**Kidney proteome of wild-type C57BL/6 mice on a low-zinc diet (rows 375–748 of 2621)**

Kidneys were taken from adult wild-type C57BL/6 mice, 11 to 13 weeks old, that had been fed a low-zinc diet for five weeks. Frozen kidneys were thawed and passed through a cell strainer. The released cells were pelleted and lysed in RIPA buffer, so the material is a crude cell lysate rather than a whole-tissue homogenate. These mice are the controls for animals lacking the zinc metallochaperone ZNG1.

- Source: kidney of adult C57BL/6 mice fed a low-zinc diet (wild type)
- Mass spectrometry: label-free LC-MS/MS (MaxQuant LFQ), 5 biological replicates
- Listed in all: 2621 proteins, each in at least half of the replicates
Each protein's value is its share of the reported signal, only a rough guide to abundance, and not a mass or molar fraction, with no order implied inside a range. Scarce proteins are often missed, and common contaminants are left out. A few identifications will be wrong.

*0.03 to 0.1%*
Aadac (Arylacetamide deacetylase) [Q99PG0]; Acad11 (Acyl-CoA dehydrogenase family member 11) [Q80XL6]; Acad9 (Complex I assembly factor ACAD9, mitochondrial) [Q8JZN5]; Aco1 (Cytoplasmic aconitate hydratase) [P28271]; Acox2 (Peroxisomal acyl-coenzyme A oxidase 2) [Q9QXD1]; Add1 (Alpha-adducin) [Q9QYC0]; Add3 (Gamma-adducin) [Q9QYB5]; Adhfe1 (Hydroxyacid-oxoacid transhydrogenase, mitochondrial) [Q8R0N6]; Ak3 (GTP:AMP phosphotransferase AK3, mitochondrial) [Q9WTP7]; Akr7a2 (Aflatoxin B1 aldehyde reductase member 2) [Q8CG76]; Aldh3a2 (Aldehyde dehydrogenase family 3 member A2) [P47740]; Aldoa (Fructose-bisphosphate aldolase A) [P05064]; Ank1 (Ankyrin-1) [Q02357]; Anxa5 (Annexin A5) [P48036]; Anxa6 (Annexin A6) [P14824]; Ap1b1 (AP-1 complex subunit beta-1) [O35643]; Ap2m1 (AP-2 complex subunit mu) [P84091]; Apmap (Adipocyte plasma membrane-associated protein) [Q9D7N9]; Atad3a (ATPase family AAA domain-containing protein 3A) [Q925I1]; Atp2b1 (Plasma membrane calcium-transporting ATPase 1) [G5E829]; Atp5mk (ATP synthase F(0) complex subunit k, mitochondrial) [Q78IK2]; Atp6v1d (V-type proton ATPase subunit D) [P57746]; Bcat2 (Branched-chain-amino-acid aminotransferase, mitochondrial) [O35855]; Bsg (Basigin) [P18572]; Bsnd (Barttin) [Q8VIM4]; Ca2 (Carbonic anhydrase 2) [P00920].
Calm3/Calm2/Calm1/… (Calmodulin-3) [P0DP28]; Cct2 (T-complex protein 1 subunit beta) [P80314]; Cct3 (T-complex protein 1 subunit gamma) [P80318]; Cct4 (T-complex protein 1 subunit delta) [P80315]; Cct5 (T-complex protein 1 subunit epsilon) [P80316]; Cct8 (T-complex protein 1 subunit theta) [P42932]; Cd81 (CD81 antigen) [P35762]; Cdhr5 (Cadherin-related family member 5) [Q8VHF2]; Cox5b (Cytochrome c oxidase subunit 5B, mitochondrial) [P19536]; Dab2 (Disabled homolog 2) [P98078]; Dao (D-amino-acid oxidase) [P18894]; Dbi (Acyl-CoA-binding protein) [P31786]; Ddx39b (Spliceosome RNA helicase Ddx39b) [Q9Z1N5]; Ddx3x/D1Pas1 (ATP-dependent RNA helicase DDX3X) [Q62167]; Dkc1 (H/ACA ribonucleoprotein complex subunit DKC1) [Q9ESX5]; Dync1h1 (Cytoplasmic dynein 1 heavy chain 1) [Q9JHU4]; Ech1 (Delta(3,5)-Delta(2,4)-dienoyl-CoA isomerase, mitochondrial) [O35459]; Eef2 (Elongation factor 2) [P58252]; Eif4a3 (Eukaryotic initiation factor 4A-III) [Q91VC3]; Elavl1 (ELAV-like protein 1) [P70372]; Epcam (Epithelial cell adhesion molecule) [Q99JW5]; Fah (Fumarylacetoacetase) [P35505]; Fahd2a (Oxaloacetate tautomerase Fahd2a, mitochondrial) [Q3TC72]; Fam151a (Protein FAM151A) [Q8QZW3]; Fasn (Fatty acid synthase) [P19096]; Fxyd2 (Sodium/potassium-transporting ATPase subunit gamma) [Q04646].
G6pc1 (Glucose-6-phosphatase catalytic subunit 1) [P35576]; Gm10639 (Glutathione S-transferase) [E9Q6L7]; Gpd1 (Glycerol-3-phosphate dehydrogenase [NAD(+)], cytoplasmic) [P13707]; Gsn (Gelsolin) [P13020]; Gstk1 (Glutathione S-transferase kappa 1) [Q9DCM2]; Gstm1 (Glutathione S-transferase Mu 1) [P10649]; Hmgcs2 (Hydroxymethylglutaryl-CoA synthase, mitochondrial) [P54869]; Hnrnpa0 (Heterogeneous nuclear ribonucleoprotein A0) [Q9CX86]; Hsd17b11 (Estradiol 17-beta-dehydrogenase 11) [Q9EQ06]; Hspa1a/Hspa1b (Heat shock 70 kDa protein 1A) [Q61696]; Hyou1 (Hypoxia up-regulated protein 1) [Q9JKR6]; Ilf2 (Interleukin enhancer-binding factor 2) [Q9CXY6]; Itga1 (Integrin alpha-1) [Q3V3R4]; Itga3 (Integrin alpha-3) [Q62470]; Itga6 (Integrin alpha-6) [Q61739]; Itpr1 (Inositol 1,4,5-trisphosphate-gated calcium channel ITPR1) [P11881]; Jup (Junction plakoglobin) [Q02257]; Kmo (Kynurenine 3-monooxygenase) [Q91WN4]; Kpnb1 (Importin subunit beta-1) [P70168]; Lap3 (Cytosol aminopeptidase) [Q9CPY7]; Ldha (L-lactate dehydrogenase A chain) [P06151]; Mgam (Sucrase-isomaltase, intestinal) [A0A571BF69]; Micos13 (MICOS complex subunit MIC13) [Q8R404]; Mpp1 (55 kDa erythrocyte membrane protein) [P70290]; Msra (Mitochondrial peptide methionine sulfoxide reductase) [Q9D6Y7]; Mthfd1 (C-1-tetrahydrofolate synthase, cytoplasmic) [Q922D8].
Mtnd5 (NADH-ubiquinone oxidoreductase chain 5) [P03921]; Mybbp1a (Myb-binding protein 1A) [Q7TPV4]; Myl6 (Myosin light polypeptide 6) [Q60605]; Myo1d (Unconventional myosin-Id) [Q5SYD0]; Ndufa11 (NADH dehydrogenase [ubiquinone] 1 alpha subcomplex subunit 11) [Q9D8B4]; Ndufa2 (NADH dehydrogenase [ubiquinone] 1 alpha subcomplex subunit 2) [Q9CQ75]; Ndufa5 (NADH dehydrogenase [ubiquinone] 1 alpha subcomplex subunit 5) [Q9CPP6]; Ndufa6 (NADH dehydrogenase [ubiquinone] 1 alpha subcomplex subunit 6) [Q9CQZ5]; Ndufb4 (NADH dehydrogenase [ubiquinone] 1 beta subcomplex subunit 4) [Q9CQC7]; Ndufb5 (NADH dehydrogenase [ubiquinone] 1 beta subcomplex subunit 5, mitochondrial) [Q9CQH3]; Ndufb6 (NADH dehydrogenase [ubiquinone] 1 beta subcomplex subunit 6) [Q3UIU2]; Ndufb7 (NADH dehydrogenase [ubiquinone] 1 beta subcomplex subunit 7) [Q9CR61]; Ndufc2 (NADH dehydrogenase [ubiquinone] 1 subunit C2) [Q9CQ54]; Ndufs5 (NADH dehydrogenase [ubiquinone] iron-sulfur protein 5) [Q99LY9]; Ndufs7 (NADH dehydrogenase [ubiquinone] iron-sulfur protein 7, mitochondrial) [Q9DC70]; Nono (Non-POU domain-containing octamer-binding protein) [Q99K48]; Nup155 (Nuclear pore complex protein Nup155) [Q99P88]; Nup210 (Nuclear pore membrane glycoprotein 210) [Q9QY81]; Pcbp1 (Poly(rC)-binding protein 1) [P60335]; Pck1 (Phosphoenolpyruvate carboxykinase, cytosolic [GTP]) [Q9Z2V4]; Pcyox1 (Prenylcysteine oxidase 1) [Q9CQF9]; Pdia6 (Protein disulfide-isomerase A6) [Q922R8]; Pebp1 (Phosphatidylethanolamine-binding protein 1) [P70296]; Pipox (Peroxisomal sarcosine oxidase) [Q9D826]; Plxnb2 (Plexin-B2) [B2RXS4]; Podxl (Podocalyxin) [Q9R0M4].
Prdx2 (Peroxiredoxin-2) [Q61171]; Prom1 (Prominin-1) [O54990]; Ptges2 (Prostaglandin E synthase 2) [Q8BWM0]; Rab2a (Ras-related protein Rab-2A) [P53994]; Rab5c (Ras-related protein Rab-5C) [P35278]; Rab6a (Ras-related protein Rab-6A) [P35279]; Rack1 (Small ribosomal subunit protein RACK1) [P68040]; Rap1a (Ras-related protein Rap-1A) [P62835]; Rcc1 (Regulator of chromosome condensation) [Q8VE37]; Rdh16 (Retinol dehydrogenase 16) [O54909]; Rhoa (Transforming protein RhoA) [Q9QUI0]; Rpl10a (Large ribosomal subunit protein uL1) [P53026]; Rpl12 (Large ribosomal subunit protein uL11) [P35979]; Rpl7 (Large ribosomal subunit protein uL30) [P14148]; Rps13 (Small ribosomal subunit protein uS15) [P62301]; Rps27a/Uba52/Ubb/… (Ubiquitin-ribosomal protein eS31 fusion protein) [P62983]; Rps3 (Small ribosomal subunit protein uS3) [P62908]; Rps4x (Small ribosomal subunit protein eS4) [P62702]; Serpinh1 (Serpin H1) [P19324]; Sfxn3 (Sideroflexin-3) [Q91V61]; Slc12a3 (Solute carrier family 12 member 3) [P59158]; Slc13a3 (Na(+)/dicarboxylate cotransporter 3) [Q91Y63]; Slc22a1 (Solute carrier family 22 member 1) [O08966]; Slc22a2 (Solute carrier family 22 member 2) [O70577]; Slc25a15 (Mitochondrial ornithine transporter 1) [Q9WVD5]; Slc25a20 (Mitochondrial carnitine/acylcarnitine carrier protein) [Q9Z2Z6].
Slc5a1 (Sodium/glucose cotransporter 1) [Q8C3K6]; Snrpd2 (Small nuclear ribonucleoprotein Sm D2) [P62317]; Sod1 (Superoxide dismutase [Cu-Zn]) [P08228]; Spta1 (Spectrin alpha chain, erythrocytic 1) [P08032]; Sptb (Spectrin beta chain, erythrocytic) [P15508]; Sqor (Sulfide:quinone oxidoreductase, mitochondrial) [Q9R112]; Srsf7 (Serine/arginine-rich splicing factor 7) [Q8BL97]; Ssb (Lupus La protein homolog) [P32067]; Suox (Sulfite oxidase, mitochondrial) [Q8R086]; Tcp1 (T-complex protein 1 subunit alpha) [P11983]; Tkfc (Triokinase/FMN cyclase) [Q8VC30]; Tkt (Transketolase) [P40142]; Tns1 (Tensin-1) [E9Q0S6]; Tst (Thiosulfate sulfurtransferase) [P52196]; Umod (Uromodulin) [Q91X17]; Vapa (Vesicle-associated membrane protein-associated protein A) [Q9WV55]; Ywhae (14-3-3 protein epsilon) [P62259]; Ywhaz (14-3-3 protein zeta/delta) [P63101].

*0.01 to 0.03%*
Abcb1a (ATP-dependent translocase ABCB1) [P21447]; Abcc4 (ATP-binding cassette sub-family C member 4) [E9Q236]; Abhd14b (Putative protein-lysine deacylase ABHD14B) [Q8VCR7]; Acaa1b (3-ketoacyl-CoA thiolase B, peroxisomal) [Q8VCH0]; Acad8 (Isobutyryl-CoA dehydrogenase, mitochondrial) [Q9D7B6]; Acadsb (Short/branched chain specific acyl-CoA dehydrogenase, mitochondrial) [Q9DBL1]; Ace2 (Angiotensin-converting enzyme 2) [Q8R0I0]; Acnat1 (Acyl-coenzyme A amino acid N-acyltransferase 1) [A2AKK5]; Acot13 (Acyl-coenzyme A thioesterase 13) [Q9CQR4]; Acot9/Acot10 (Acyl-coenzyme A thioesterase 9, mitochondrial) [Q9R0X4]; Acsm5 (Acyl-coenzyme A synthetase ACSM5, mitochondrial) [Q8BGA8]; Actr3 (Actin-related protein 3) [Q99JY9]; Adh5 (Alcohol dehydrogenase class-3) [P28474]; Afg3l2 (Mitochondrial inner membrane m-AAA protease component AFG3L2) [Q8JZQ2]; Agxt2 (Alanine--glyoxylate aminotransferase 2, mitochondrial) [Q3UEG6]; Ahcy (Adenosylhomocysteinase) [P50247].
Akr1b1 (Aldo-keto reductase family 1 member B1) [P45376]; Akr1c21 (Aldo-keto reductase family 1 member C21) [Q91WR5]; Aldh5a1 (Succinate-semialdehyde dehydrogenase, mitochondrial) [Q8BWF0]; Aldh8a1 (2-aminomuconic semialdehyde dehydrogenase) [Q8BH00]; Amacr (Alpha-methylacyl-CoA racemase) [O09174]; Apoa1 (Apolipoprotein A-I) [Q00623]; Apoo (MICOS complex subunit Mic26) [Q9DCZ4]; Apool (MICOS complex subunit Mic27) [Q78IK4]; Arf1/Arf3/Arf2 (ADP-ribosylation factor 1) [P84078]; Atp5f1d (ATP synthase F(1) complex subunit delta, mitochondrial) [Q9D3D9]; Atp6v0c (V-type proton ATPase 16 kDa proteolipid subunit c) [P63082]; Auh (Methylglutaconyl-CoA hydratase, mitochondrial) [Q9JLZ3]; Bcam (Basal cell adhesion molecule) [Q9R069]; Bckdha (2-oxoisovalerate dehydrogenase subunit alpha, mitochondrial) [P50136]; Bpnt1 (3'(2'),5'-bisphosphate nucleotidase 1) [Q9Z0S1]; Ca14 (Carbonic anhydrase 14) [Q9WVT6].
Cavin1 (Caveolae-associated protein 1) [O54724]; Ccar1 (Cell division cycle and apoptosis regulator protein 1) [Q8CH18]; Ccar2 (Cell cycle and apoptosis regulator protein 2) [Q8VDP4]; Cct6a (T-complex protein 1 subunit zeta) [P80317]; Cct7 (T-complex protein 1 subunit eta) [P80313]; Cdc42 (Cell division control protein 42 homolog) [P60766]; Ces1f (Carboxylesterase 1F) [Q91WU0]; Ces2c (Acylcarnitine hydrolase) [Q91WG0]; Clybl (Citramalyl-CoA lyase, mitochondrial) [Q8R4N0]; Copa (Coatomer subunit alpha) [Q8CIE6]; Cpt1b (Carnitine O-palmitoyltransferase 1, muscle isoform) [Q924X2]; Crat (Carnitine O-acetyltransferase) [P47934]; Crocc (Rootletin) [Q8CJ40]; Crot (Peroxisomal carnitine O-octanoyltransferase) [Q9DC50]; Cryl1 (Lambda-crystallin homolog) [Q99KP3]; Cth (Cystathionine gamma-lyase) [Q8VCN5].
Ctsd (Cathepsin D) [P18242]; Cyp4a14 (Cytochrome P450 4A14) [O35728]; Cyp4b1 (Cytochrome P450 4B1) [Q64462]; Cyp51a1 (Lanosterol 14-alpha demethylase) [Q8K0C4]; Ddx17 (Probable ATP-dependent RNA helicase DDX17) [Q501J6]; Des (Desmin) [P31001]; Dglucy (D-glutamate cyclase, mitochondrial) [Q8BH86]; Dhrs1 (Dehydrogenase/reductase SDR family member 1) [Q99L04]; Dhx15 (ATP-dependent RNA helicase DHX15) [O35286]; Dlg1 (Disks large homolog 1) [Q811D0]; Echdc2 (Enoyl-CoA hydratase domain-containing protein 2, mitochondrial) [Q3TLP5]; Eci2 (Enoyl-CoA delta isomerase 2) [Q9WUR2]; Eci3 (Enoyl-CoA delta isomerase 3, peroxisomal) [Q78JN3]; Entpd5 (Ectonucleoside triphosphate diphosphohydrolase 5) [Q9WUZ9]; Epb41 (Protein 4.1) [P48193]; Epb41l3 (Band 4.1-like protein 3) [Q9WV92].
Erp44 (Endoplasmic reticulum resident protein 44) [Q9D1Q6]; Esd (S-formylglutathione hydrolase) [Q9R0P3]; Ethe1 (Persulfide dioxygenase ETHE1, mitochondrial) [Q9DCM0]; Fabp4 (Fatty acid-binding protein, adipocyte) [P04117]; Fahd1 (Oxaloacetate tautomerase FAHD1, mitochondrial) [Q8R0F8]; Fbl (rRNA 2'-O-methyltransferase fibrillarin) [P35550]; Fech (Ferrochelatase, mitochondrial) [P22315]; Fmo2 (Dimethylaniline monooxygenase [N-oxide-forming] 2) [Q8K2I3]; Folr1 (Folate receptor alpha) [P35846]; Fus (RNA-binding protein FUS) [P56959]; Gcat (2-amino-3-ketobutyrate coenzyme A ligase, mitochondrial) [O88986]; Gdi2 (Rab GDP dissociation inhibitor beta) [Q61598]; Gldc (Glycine dehydrogenase (decarboxylating), mitochondrial) [Q91W43]; Gls (Glutaminase kidney isoform, mitochondrial) [D3Z7P3]; Glyr1 (Cytokine-like nuclear factor N-PAC) [Q922P9]; Gna11 (Guanine nucleotide-binding protein subunit alpha-11) [P21278].
Gna13 (Guanine nucleotide-binding protein subunit alpha-13) [P27601]; Gnaq (Guanine nucleotide-binding protein G(q) subunit alpha) [P21279]; Gnas (Guanine nucleotide-binding protein G(s) subunit alpha isoforms short) [P63094]; Gpi (Glucose-6-phosphate isomerase) [P06745]; Gpx3 (Glutathione peroxidase 3) [P46412]; Grhpr (Glyoxylate reductase/hydroxypyruvate reductase) [Q91Z53]; Gsr (Glutathione reductase, mitochondrial) [P47791]; H1-5 (Histone H1.5) [P43276]; Hacl1 (2-hydroxyacyl-CoA lyase 1) [Q9QXE0]; Hdlbp (Vigilin) [Q8VDJ3]; Hgd (Homogentisate 1,2-dioxygenase) [O09173]; Hibch (3-hydroxyisobutyryl-CoA hydrolase, mitochondrial) [Q8QZS1]; Hmgb1 (High mobility group protein B1) [P63158]; Hnrnph2 (Heterogeneous nuclear ribonucleoprotein H2) [P70333]; Hsdl2 (Hydroxysteroid dehydrogenase-like protein 2) [Q2TPA8]; Iars2 (Isoleucine--tRNA ligase, mitochondrial) [Q8BIJ6].
Ilf3 (Interleukin enhancer-binding factor 3) [Q9Z1X4]; Iqgap1 (Ras GTPase-activating-like protein IQGAP1) [Q9JKF1]; Iqgap2 (Ras GTPase-activating-like protein IQGAP2) [Q3UQ44]; Khdrbs1 (KH domain-containing, RNA-binding, signal transduction-associated protein 1) [Q60749]; Khk (Ketohexokinase) [P97328]; Krt19 (Keratin, type I cytoskeletal 19) [P19001]; Lactb (Serine beta-lactamase-like protein LACTB, mitochondrial) [Q9EP89]; Lactb2 (Endoribonuclease LACTB2) [Q99KR3]; Lbr (Delta(14)-sterol reductase LBR) [Q3U9G9]; Lman2 (Vesicular integral-membrane protein VIP36) [Q9DBH5]; Lrch4 (Leucine-rich repeat and calponin homology domain-containing protein 4) [Q921G6]; Lrpap1 (Alpha-2-macroglobulin receptor-associated protein) [P55302]; Lrrc59 (Leucine-rich repeat-containing protein 59) [Q922Q8]; Lyplal1 (Lysophospholipase-like protein 1) [Q3UFF7]; Maoa (Amine oxidase [flavin-containing] A) [Q64133]; Mgst3 (Glutathione S-transferase 3, mitochondrial) [Q9CPU4].
Mlec (Malectin) [Q6ZQI3]; Mpc1 (Mitochondrial pyruvate carrier 1) [P63030]; Mtatp8 (ATP synthase F(0) complex subunit 8) [P03930]; Mtnd1 (NADH-ubiquinone oxidoreductase chain 1) [P03888]; Mtx1 (Metaxin-1) [P47802]; Mtx2 (Metaxin-2) [O88441]; Myl12a (Myosin, light chain 12A, regulatory, non-sarcomeric) [Q6ZWQ9]; Mylk (Myosin light chain kinase, smooth muscle) [Q6PDN3]; Myo18a (Unconventional myosin-XVIIIa) [Q9JMH9]; Myo5b (Unconventional myosin-Vb) [P21271]; Ndufa3 (NADH dehydrogenase [ubiquinone] 1 alpha subcomplex subunit 3) [Q9CQ91]; Ndufb11 (NADH dehydrogenase [ubiquinone] 1 beta subcomplex subunit 11, mitochondrial) [O09111]; Ndufb3 (NADH dehydrogenase [ubiquinone] 1 beta subcomplex subunit 3) [Q9CQZ6]; Ndufb8 (NADH dehydrogenase [ubiquinone] 1 beta subcomplex subunit 8, mitochondrial) [Q9D6J5]; Ndufs6 (NADH dehydrogenase [ubiquinone] iron-sulfur protein 6, mitochondrial) [P52503]; Nherf2 (Na(+)/H(+) exchange regulatory cofactor NHE-RF2) [Q9JHL1].
Nit2 (Omega-amidase NIT2) [Q9JHW2]; Nomo1 (BOS complex subunit NOMO1) [Q6GQT9]; Nop56 (Nucleolar protein 56) [Q9D6Z1]; Nop58 (Nucleolar protein 58) [Q6DFW4]; Nup133 (Nuclear pore complex protein Nup133) [Q8R0G9]; Nup160 (Nuclear pore complex protein Nup160) [Q9Z0W3]; Nup205 (Nucleoporin 205) [A0A0J9YUD5]; Nup93 (Nuclear pore complex protein Nup93) [Q8BJ71]; Nup98 (Nuclear pore complex protein Nup98-Nup96) [Q6PFD9]; Pabpc1 (Polyadenylate-binding protein 1) [P29341]; Pah (Phenylalanine-4-hydroxylase) [P16331]; Pdia4 (Protein disulfide-isomerase A4) [P08003]; Pgam1 (Phosphoglycerate mutase 1) [Q9DBJ1]; Pgrmc1 (Membrane-associated progesterone receptor component 1) [O55022]; Picalm (Phosphatidylinositol-binding clathrin assembly protein) [Q7M6Y3]; Pitrm1 (Presequence protease, mitochondrial) [Q8K411].
Plekha7 (Pleckstrin homology domain-containing family A member 7) [Q3UIL6]; Pls3 (Plastin-3) [Q99K51]; Plscr2 (Phospholipid scramblase 2) [Q9DCW2]; Ppib (Peptidyl-prolyl cis-trans isomerase B) [P24369]; Ppp2r1a (Serine/threonine-protein phosphatase 2A 65 kDa regulatory subunit A alpha isoform) [Q76MZ3]; Prdx6 (Peroxiredoxin-6) [O08709]; Puf60 (Poly(U)-binding-splicing factor PUF60) [Q3UEB3]; Pura (Transcriptional activator protein Pur-alpha) [P42669]; Pzp (Pregnancy zone protein) [Q61838]; Q91V76 (Ester hydrolase C11orf54 homolog); Rac1/Rac3/Rac2 (Ras-related C3 botulinum toxin substrate 1) [P63001]; Raly (RNA-binding protein Raly) [Q64012]; Ran (GTP-binding nuclear protein Ran) [P62827]; Rbbp4 (Histone-binding protein RBBP4) [Q60972]; Rbm39 (RNA-binding protein 39) [Q8VH51]; Rbmx (RNA-binding motif protein, X chromosome) [Q9WV02].
Rpl10/Rpl10l (Large ribosomal subunit protein uL16) [Q6ZWV3]; Rpl13 (Large ribosomal subunit protein eL13) [P47963]; Rpl17 (Large ribosomal subunit protein uL22) [Q9CPR4]; Rpl22 (Large ribosomal subunit protein eL22) [P67984]; Rpl23 (Large ribosomal subunit protein uL14) [P62830]; Rpl3 (Large ribosomal subunit protein uL3) [P27659]; Rpl30 (Large ribosomal subunit protein eL30) [P62889]; Rpl6 (Large ribosomal subunit protein eL6) [P47911]; Rpl7a (Large ribosomal subunit protein eL8) [P12970]; Rpl9 (Large ribosomal subunit protein uL6) [P51410]; Rplp0 (Large ribosomal subunit protein uL10) [P14869]; Rps12 (Small ribosomal subunit protein eS12) [P63323]; Rps16 (Small ribosomal subunit protein uS9) [P14131]; Rps2 (Small ribosomal subunit protein uS5) [P25444]; Rps20 (Small ribosomal subunit protein uS10) [P60867]; Rps3a (Small ribosomal subunit protein eS1) [P97351].
Rps5 (Small ribosomal subunit protein uS7) [P97461]; Rps7 (Small ribosomal subunit protein eS7) [P62082]; Rps8 (Small ribosomal subunit protein eS8) [P62242]; Rps9 (Small ribosomal subunit protein uS4) [Q6ZWN5]; Rtn3 (Reticulon-3) [Q9ES97]; Sacm1l (Phosphatidylinositol-3-phosphatase SAC1) [Q9EP69]; Scin (Scinderin) [Q60604]; Sf3a1 (Splicing factor 3A subunit 1) [Q8K4Z5]; Sf3a3 (Splicing factor 3A subunit 3) [Q9D554]; Sf3b2 (Splicing factor 3B subunit 2) [Q3UJB0]; Sfxn2 (Sideroflexin-2) [Q925N2]; Slc22a13 (Solute carrier family 22 member 13) [Q6A4L0]; Slc22a19 (Solute carrier family 22 member 19) [Q8VCA0]; Slc22a6 (Solute carrier family 22 member 6) [Q8VC69]; Slc25a1 (Tricarboxylate transport protein, mitochondrial) [Q8JZU2]; Slc47a1 (Multidrug and toxin extrusion protein 1) [Q8K0H1].
Slc5a12 (Sodium-coupled monocarboxylate transporter 2) [Q49B93]; Slc5a8 (Sodium-coupled monocarboxylate transporter 1) [Q8BYF6]; Slc6a18 (Sodium-dependent neutral amino acid transporter B(0)AT3) [O88576]; Slc8a1 (Sodium/calcium exchanger 1) [P70414]; Slco1a6 (Solute carrier organic anion transporter family member 1A6) [Q99J94]; Smu1 (WD40 repeat-containing protein SMU1) [Q3UKJ7]; Snd1 (Staphylococcal nuclease domain-containing protein 1) [Q78PY7]; Snrnp70 (U1 small nuclear ribonucleoprotein 70 kDa) [Q62376]; Snrpd1 (Small nuclear ribonucleoprotein Sm D1) [P62315]; Snrpd3 (Small nuclear ribonucleoprotein Sm D3) [P62320]; Snrpn/Snrpb (Small nuclear ribonucleoprotein-associated protein N) [P63163]; Srsf3 (Serine/arginine-rich splicing factor 3) [P84104]; Srsf5 (Serine/arginine-rich splicing factor 5) [O35326]; Stxbp2 (Syntaxin-binding protein 2) [Q64324]; Sugct (Succinyl-CoA:glutarate CoA-transferase) [Q7TNE1]; Sult1d1 (Sulfotransferase 1 family member D1) [Q3UZZ6].
Syncrip (Heterogeneous nuclear ribonucleoprotein Q) [Q7TMK9]; Tfam (Transcription factor A, mitochondrial) [P40630]; Tgm2 (Protein-glutamine gamma-glutamyltransferase 2) [P21981]; Tjp1 (Tight junction protein 1) [P39447]; Tln2 (Talin-2) [Q71LX4]; Tmed10 (Transmembrane emp24 domain-containing protein 10) [Q9D1D4]; Tmem256 (Transmembrane protein 256) [Q5F285]; Tmod3 (Tropomodulin-3) [Q9JHJ0]; Tmpo (Lamina-associated polypeptide 2, isoforms alpha/zeta) [Q61033]; Tomm70 (Mitochondrial import receptor subunit TOM70) [Q9CZW5]; Top1 (DNA topoisomerase 1) [Q04750]; Tor1aip1 (Torsin-1A-interacting protein 1) [Q921T2]; Tpm1 (Tropomyosin 1, alpha) [G5E8R2]; Tpm4 (Tropomyosin alpha-4 chain) [Q6IRU2]; Tra2b (Transformer-2 protein homolog beta) [P62996]; Tuba1b (Tubulin alpha-1B chain) [P05213].
U2af1/U2af1l4 (Splicing factor U2AF 35 kDa subunit) [Q9D883]; Utrn (Utrophin) [E9Q6R7].